**DMAP1 DNA methyltransferase 1 associated protein 1 in Sus scrofa**

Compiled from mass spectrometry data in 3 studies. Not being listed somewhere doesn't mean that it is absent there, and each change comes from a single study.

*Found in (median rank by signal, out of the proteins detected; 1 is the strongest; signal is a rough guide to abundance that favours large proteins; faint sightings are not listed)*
granulosa cells [no. 2000 of 4300 (1 study)]
pancreatic ductal organoids [no. 3900 of 8300 (1 study)]
lung [no. 3800 of 6100 (1 study)]